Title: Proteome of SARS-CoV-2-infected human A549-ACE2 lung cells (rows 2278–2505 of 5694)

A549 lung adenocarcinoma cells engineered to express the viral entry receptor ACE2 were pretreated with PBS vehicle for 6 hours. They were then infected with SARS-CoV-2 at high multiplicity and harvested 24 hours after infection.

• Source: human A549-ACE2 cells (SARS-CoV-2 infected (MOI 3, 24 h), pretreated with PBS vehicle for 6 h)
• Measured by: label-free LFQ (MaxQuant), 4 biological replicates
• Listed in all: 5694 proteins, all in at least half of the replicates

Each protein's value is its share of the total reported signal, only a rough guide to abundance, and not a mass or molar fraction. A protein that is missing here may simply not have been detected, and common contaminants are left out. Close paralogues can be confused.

symbol,accession,protein,abundance (ppm),detected_in
MAP2K3,P46734,Dual specificity mitogen-activated protein kinase kinase 3,61,4/4
ZNF787,Q6DD87,Zinc finger protein 787,61,4/4
WASL,O00401,Actin nucleation-promoting factor WASL,61,4/4
SPC24,Q8NBT2,Kinetochore protein Spc24,61,4/4
PTPN1,P18031,Tyrosine-protein phosphatase non-receptor type 1,61,4/4
CKS2,P33552,Cyclin-dependent kinases regulatory subunit 2,61,4/4
RAB9A,P51151,Ras-related protein Rab-9A,61,4/4
ACBD3,Q9H3P7,Golgi resident protein GCP60,61,4/4
MRPL3,P09001,Large ribosomal subunit protein uL3m,61,4/4
STRN3,Q13033,Striatin-3,60,4/4
FAHD1,Q6P587,"Oxaloacetate tautomerase FAHD1, mitochondrial",60,4/4
WASF2,Q9Y6W5,Actin-binding protein WASF2,60,4/4
CKS1B,P61024,Cyclin-dependent kinases regulatory subunit 1,60,4/4
UBASH3B,Q8TF42,Ubiquitin-associated and SH3 domain-containing protein B,60,4/4
PPP4R2,Q9NY27,Serine/threonine-protein phosphatase 4 regulatory subunit 2,60,4/4
MRPS10,P82664,Small ribosomal subunit protein uS10m,60,4/4
HGD,Q93099,"Homogentisate 1,2-dioxygenase",60,4/4
NUP54,Q7Z3B4,Nucleoporin p54,60,4/4
MRPL38,Q96DV4,Large ribosomal subunit protein mL38,60,4/4
MRPL44,Q9H9J2,Large ribosomal subunit protein mL44,60,4/4
HDDC3,Q8N4P3,"Guanosine-3',5'-bis(diphosphate) 3'-pyrophosphohydrolase MESH1",60,4/4
CLNS1A,P54105,Methylosome subunit pICln,60,4/4
DUSP12,Q9UNI6,Dual specificity protein phosphatase 12,60,4/4
MYEF2,Q9P2K5,Myelin expression factor 2,60,4/4
BAZ1B,Q9UIG0,Tyrosine-protein kinase BAZ1B,60,4/4
ANO10,Q9NW15,Anoctamin-10,60,4/4
LDLR,P01130,Low-density lipoprotein receptor,60,4/4
CD68,P34810,Macrosialin,60,4/4
ARHGAP29,Q52LW3,Rho GTPase-activating protein 29,60,4/4
PDLIM7,Q9NR12,PDZ and LIM domain protein 7,60,4/4
DHRS3,O75911,Short-chain dehydrogenase/reductase 3,60,4/4
TRMT10C,Q7L0Y3,tRNA methyltransferase 10 homolog C,60,4/4
MICA,Q29983,MHC class I polypeptide-related sequence A,60,4/4
NDUFA3,O95167,NADH dehydrogenase [ubiquinone] 1 alpha subcomplex subunit 3,59,4/4
LUC7L,Q9NQ29,Putative RNA-binding protein Luc7-like 1,59,4/4
CCS,O14618,Copper chaperone for superoxide dismutase,59,4/4
WNK1,Q9H4A3,Serine/threonine-protein kinase WNK1,59,4/4
TXNDC9,O14530,Thioredoxin domain-containing protein 9,59,4/4
MTR,Q99707,Methionine synthase,59,4/4
IMPDH1,P20839,Inosine-5'-monophosphate dehydrogenase 1,59,4/4
NOP14,P78316,Nucleolar protein 14,59,4/4
CYP51A1,Q16850,Lanosterol 14-alpha demethylase,59,4/4
PARP4,Q9UKK3,Protein mono-ADP-ribosyltransferase PARP4,59,4/4
MAPRE2,Q15555,Microtubule-associated protein RP/EB family member 2,59,4/4
SH2D4A,Q9H788,SH2 domain-containing protein 4A,59,4/4
CHMP2A,O43633,Charged multivesicular body protein 2a,59,4/4
DNAJC3,Q13217,DnaJ homolog subfamily C member 3,59,4/4
BUD31,P41223,Protein BUD31 homolog,59,4/4
SVIL,O95425,Supervillin,59,4/4
PPP1R14A,Q96A00,Protein phosphatase 1 regulatory subunit 14A,59,4/4
EMG1,Q92979,Ribosomal RNA small subunit methyltransferase NEP1,59,4/4
SEH1L,Q96EE3,Nucleoporin SEH1,59,4/4
SEC63,Q9UGP8,Translocation protein SEC63 homolog,59,4/4
SMCHD1,A6NHR9,Structural maintenance of chromosomes flexible hinge domain-containing protein 1,59,4/4
QTRT2,Q9H974,Queuine tRNA-ribosyltransferase accessory subunit 2,59,4/4
NQO2,P16083,Ribosyldihydronicotinamide dehydrogenase [quinone],59,4/4
MRPL27,Q9P0M9,Large ribosomal subunit protein bL27m,58,4/4
RASSF7,Q02833,Ras association domain-containing protein 7,58,4/4
COMMD3,Q9UBI1,COMM domain-containing protein 3,58,4/4
ATXN2,Q99700,Ataxin-2,58,4/4
LTBR,P36941,Tumor necrosis factor receptor superfamily member 3,58,4/4
FNDC3B,Q53EP0,Fibronectin type III domain-containing protein 3B,58,4/4
CCDC22,O60826,Coiled-coil domain-containing protein 22,58,4/4
C11orf54,Q9H0W9,Ester hydrolase C11orf54,58,4/4
NDUFB5,O43674,"NADH dehydrogenase [ubiquinone] 1 beta subcomplex subunit 5, mitochondrial",58,4/4
AARSD1,Q9BTE6,Alanyl-tRNA editing protein Aarsd1,58,4/4
RPP30,P78346,Ribonuclease P protein subunit p30,58,4/4
APLP2,Q06481,Amyloid beta precursor like protein 2,58,4/4
CFDP1,Q9UEE9,Craniofacial development protein 1,58,4/4
NDUFC2/NDUFC2-KCTD14,O95298,NADH dehydrogenase [ubiquinone] 1 subunit C2,58,4/4
ALDH9A1,P49189,4-trimethylaminobutyraldehyde dehydrogenase,58,4/4
FDFT1,P37268,Squalene synthase,58,4/4
SLC39A7,Q92504,Zinc transporter SLC39A7,58,4/4
NUP58,Q9BVL2,Nucleoporin p58/p45,58,4/4
TBL3,Q12788,Transducin beta-like protein 3,58,4/4
GEMIN7,Q9H840,Gem-associated protein 7,58,4/4
SIRPA/SIRPB1,P78324,Tyrosine-protein phosphatase non-receptor type substrate 1,58,4/4
POLR2I,P36954,DNA-directed RNA polymerase II subunit RPB9,58,4/4
THOC3,Q96J01,THO complex subunit 3,58,4/4
GNE,Q9Y223,Bifunctional UDP-N-acetylglucosamine 2-epimerase/N-acetylmannosamine kinase,58,4/4
EIF2B3,Q9NR50,Translation initiation factor eIF2B subunit gamma,58,4/4
SEC24B,O95487,Protein transport protein Sec24B,58,4/4
PCID2,Q5JVF3,PCI domain-containing protein 2,58,4/4
ITGB4,P16144,Integrin beta-4,58,4/4
PPM1B,O75688,Protein phosphatase 1B,58,4/4
DDB2,Q92466,DNA damage-binding protein 2,57,4/4
DCPS,Q96C86,m7GpppX diphosphatase,57,4/4
RDH10,Q8IZV5,Retinol dehydrogenase 10,57,4/4
FAM98B,Q52LJ0,Protein FAM98B,57,4/4
DIS3,Q9Y2L1,Exosome complex exonuclease RRP44,57,4/4
PIK3C3,Q8NEB9,Phosphatidylinositol 3-kinase catalytic subunit type 3,57,4/4
GSK3A,P49840,Glycogen synthase kinase-3 alpha,57,4/4
CNOT3,O75175,CCR4-NOT transcription complex subunit 3,57,4/4
ZNF638,Q14966,Zinc finger protein 638,57,4/4
FECH,P22830,"Ferrochelatase, mitochondrial",57,4/4
NXN,Q6DKJ4,Nucleoredoxin,57,4/4
PHAX,Q9H814,Phosphorylated adapter RNA export protein,57,4/4
VMP1,Q96GC9,Vacuole membrane protein 1,57,4/4
CLPB,Q9H078,Mitochondrial disaggregase,57,4/4
NHEJ1,Q9H9Q4,Non-homologous end-joining factor 1,57,4/4
PAPSS1,O43252,Bifunctional 3'-phosphoadenosine 5'-phosphosulfate synthase 1,57,4/4
GOLM1,Q8NBJ4,Golgi membrane protein 1,57,4/4
GPATCH4,Q5T3I0,G patch domain-containing protein 4,57,4/4
AKAP8,O43823,A-kinase anchor protein 8,57,4/4
PQBP1,O60828,Polyglutamine-binding protein 1,57,4/4
PYCR3,Q53H96,Pyrroline-5-carboxylate reductase 3,57,4/4
YES1,P07947,Tyrosine-protein kinase Yes,57,4/4
CUL4B,Q13620,Cullin-4B,57,4/4
GEMIN6,Q8WXD5,Gem-associated protein 6,57,4/4
COMMD2,Q86X83,COMM domain-containing protein 2,57,4/4
ACAD11,Q709F0,Acyl-CoA dehydrogenase family member 11,57,4/4
FHL2,Q14192,Four and a half LIM domains protein 2,57,4/4
THOC2,Q8NI27,THO complex subunit 2,57,4/4
ORC3,Q9UBD5,Origin recognition complex subunit 3,57,4/4
TKFC,Q3LXA3,Triokinase/FMN cyclase,56,4/4
OS9,Q13438,Protein OS-9,56,4/4
XPNPEP1,Q9NQW7,Xaa-Pro aminopeptidase 1,56,4/4
VPS35L,Q7Z3J2,VPS35 endosomal protein-sorting factor-like,56,4/4
GOLGB1,Q14789,Golgin subfamily B member 1,56,4/4
THOC5,Q13769,THO complex subunit 5,56,4/4
SUSD2,Q9UGT4,Sushi domain-containing protein 2,56,4/4
HSPA4L,O95757,Heat shock 70 kDa protein 4L,56,4/4
HKDC1,Q2TB90,Hexokinase HKDC1,56,4/4
STK24,Q9Y6E0,Serine/threonine-protein kinase 24,56,4/4
ARIH1,Q9Y4X5,E3 ubiquitin-protein ligase ARIH1,56,4/4
CCDC12,Q8WUD4,Coiled-coil domain-containing protein 12,56,4/4
UBE2G1,P62253,Ubiquitin-conjugating enzyme E2 G1,56,4/4
ERMP1,Q7Z2K6,Endoplasmic reticulum metallopeptidase 1,56,4/4
BROX,Q5VW32,BRO1 domain-containing protein BROX,56,4/4
RHEB,Q15382,GTP-binding protein Rheb,56,4/4
ZNF326,Q5BKZ1,DBIRD complex subunit ZNF326,56,4/4
ARMT1,Q9H993,Damage-control phosphatase ARMT1,56,4/4
DNAJC2,Q99543,DnaJ homolog subfamily C member 2,56,4/4
CCDC51,Q96ER9,Mitochondrial potassium channel,56,4/4
COPG2,Q9UBF2,Coatomer subunit gamma-2,56,4/4
MAGT1,Q9H0U3,Dolichyl-diphosphooligosaccharide--protein glycosyltransferase subunit MAGT1,56,4/4
CPSF3,Q9UKF6,Cleavage and polyadenylation specificity factor subunit 3,55,4/4
ANO6,Q4KMQ2,Anoctamin-6,55,4/4
THEM6,Q8WUY1,Protein THEM6,55,4/4
RAP1GAP,P47736,Rap1 GTPase-activating protein 1,55,4/4
SEC22B,O75396,Vesicle-trafficking protein SEC22b,55,4/4
PLD3,Q8IV08,5'-3' exonuclease PLD3,55,4/4
EXOSC4,Q9NPD3,Exosome complex component RRP41,55,4/4
TRMT61A,Q96FX7,tRNA (adenine(58)-N(1))-methyltransferase catalytic subunit TRMT61A,55,4/4
MRPL47,Q9HD33,Large ribosomal subunit protein uL29m,55,4/4
TFB2M,Q9H5Q4,"Dimethyladenosine transferase 2, mitochondrial",55,4/4
HMBS,P08397,Porphobilinogen deaminase,55,4/4
MRPS34,P82930,Small ribosomal subunit protein mS34,55,4/4
STRN4,Q9NRL3,Striatin-4,55,4/4
NOL3,O60936,Nucleolar protein 3,55,4/4
BRI3BP,Q8WY22,BRI3-binding protein,55,4/4
RRP8,O43159,Ribosomal RNA-processing protein 8,55,4/4
UBE2G2,P60604,Ubiquitin-conjugating enzyme E2 G2,55,4/4
RFK,Q969G6,Riboflavin kinase,55,4/4
BIRC6,Q9NR09,Dual E2 ubiquitin-conjugating enzyme/E3 ubiquitin-protein ligase BIRC6,55,4/4
SNRPF,P62306,Small nuclear ribonucleoprotein F,55,4/4
SRP19,P09132,Signal recognition particle 19 kDa protein,55,4/4
NUDT1,P36639,Oxidized purine nucleoside triphosphate hydrolase,55,4/4
ATP6V0A1,Q93050,V-type proton ATPase 116 kDa subunit a 1,55,4/4
SMARCD1,Q96GM5,SWI/SNF-related matrix-associated actin-dependent regulator of chromatin subfamily D member 1,55,4/4
MYDGF,Q969H8,Myeloid-derived growth factor,55,4/4
RALA,P11233,Ras-related protein Ral-A,55,4/4
TCEAL4,Q96EI5,Transcription elongation factor A protein-like 4,55,4/4
GMPPB,Q9Y5P6,Mannose-1-phosphate guanylyltransferase catalytic subunit beta,55,4/4
CLN3,Q13286,Battenin,55,4/4
SULT2B1,O00204,Sulfotransferase 2B1,55,4/4
KNOP1,Q1ED39,Lysine-rich nucleolar protein 1,55,4/4
UBA5,Q9GZZ9,Ubiquitin-like modifier-activating enzyme 5,54,4/4
RNF123,Q5XPI4,E3 ubiquitin-protein ligase RNF123,54,4/4
NUP88,Q99567,Nuclear pore complex protein Nup88,54,4/4
ERGIC3,Q9Y282,Endoplasmic reticulum-Golgi intermediate compartment protein 3,54,4/4
OSTF1,Q92882,Osteoclast-stimulating factor 1,54,4/4
CHCHD6,Q9BRQ6,MICOS complex subunit MIC25,54,4/4
RABIF,P47224,Guanine nucleotide exchange factor MSS4,54,4/4
RPAP3,Q9H6T3,RNA polymerase II-associated protein 3,54,4/4
TRIP12,Q14669,E3 ubiquitin-protein ligase TRIP12,54,4/4
EBNA1BP2,Q99848,Probable rRNA-processing protein EBP2,54,4/4
GPKOW,Q92917,G-patch domain and KOW motifs-containing protein,54,4/4
LXN,Q9BS40,Latexin,54,4/4
CRTAP,O75718,Cartilage-associated protein,54,4/4
MRPL42,Q9Y6G3,Large ribosomal subunit protein mL42,54,4/4
RHOT2,Q8IXI1,Mitochondrial Rho GTPase 2,54,4/4
GPX8,Q8TED1,Probable glutathione peroxidase 8,54,4/4
IFT122,Q9HBG6,Intraflagellar transport protein 122 homolog,54,4/4
TEX10,Q9NXF1,Testis-expressed protein 10,54,4/4
NUP107,P57740,Nuclear pore complex protein Nup107,54,4/4
IK,Q13123,Protein Red,54,4/4
FAHD2A/FAHD2B,Q96GK7,"Oxaloacetate tautomerase FAHD2A, mitochondrial",54,4/4
CLPTM1L,Q96KA5,Lipid scramblase CLPTM1L,54,4/4
HSF1,Q00613,Heat shock factor protein 1,54,4/4
IRF3,Q14653,Interferon regulatory factor 3,54,4/4
CDK11B,P21127,Cyclin-dependent kinase 11B,54,4/4
PWP2,Q15269,Periodic tryptophan protein 2 homolog,54,4/4
PRKAB1,Q9Y478,5'-AMP-activated protein kinase subunit beta-1,54,4/4
DCAF13,Q9NV06,DDB1- and CUL4-associated factor 13,54,4/4
RRP1B,Q14684,Ribosomal RNA processing protein 1 homolog B,54,4/4
MT-ATP8,P03928,ATP synthase F(0) complex subunit 8,54,4/4
SH3GLB2,Q9NR46,Endophilin-B2,54,4/4
NEK9,Q8TD19,Serine/threonine-protein kinase Nek9,54,4/4
BMS1,Q14692,Ribosome biogenesis protein BMS1 homolog,54,4/4
SUMF2,Q8NBJ7,Inactive C-alpha-formylglycine-generating enzyme 2,54,4/4
CNOT9,Q92600,CCR4-NOT transcription complex subunit 9,54,4/4
POMP,Q9Y244,Proteasome maturation protein,54,4/4
NOL6,Q9H6R4,Nucleolar protein 6,54,4/4
POLG,P54098,DNA polymerase subunit gamma-1,53,4/4
PRKAG2,Q9UGJ0,5'-AMP-activated protein kinase subunit gamma-2,53,3/4
LEO1,Q8WVC0,RNA polymerase-associated protein LEO1,53,4/4
RAB5B,P61020,Ras-related protein Rab-5B,53,4/4
GEMIN4,P57678,Gem-associated protein 4,53,4/4
MRPL50,Q8N5N7,Large ribosomal subunit protein mL50,53,4/4
IFT25,Q9Y547,Intraflagellar transport protein 25 homolog,53,4/4
OPA1,O60313,"Dynamin-like GTPase OPA1, mitochondrial",53,4/4
SRPK1,Q96SB4,SRSF protein kinase 1,53,4/4
SEC62,Q99442,Translocation protein SEC62,53,4/4
NOL11,Q9H8H0,Nucleolar protein 11,53,4/4
SEPTIN8,Q92599,Septin-8,53,4/4
IBTK,Q9P2D0,Inhibitor of Bruton tyrosine kinase,53,4/4
LBR,Q14739,Delta(14)-sterol reductase LBR,53,4/4
CMC2,Q9NRP2,COX assembly mitochondrial protein 2 homolog,53,4/4
PIP4P1,Q86T03,"Type 1 phosphatidylinositol 4,5-bisphosphate 4-phosphatase",53,4/4
HLTF,Q14527,Helicase-like transcription factor,53,4/4
WDR82,Q6UXN9,WD repeat-containing protein 82,53,4/4
PPP1R7,Q15435,Protein phosphatase 1 regulatory subunit 7,53,4/4
UBE2L6,O14933,Ubiquitin/ISG15-conjugating enzyme E2 L6,53,4/4
TMX4,Q9H1E5,Thioredoxin-related transmembrane protein 4,53,4/4
SUPT6H,Q7KZ85,Transcription elongation factor SPT6,53,4/4
PHLPP1,O60346,PH domain leucine-rich repeat-containing protein phosphatase 1,53,4/4
MGLL,Q99685,Monoglyceride lipase,53,4/4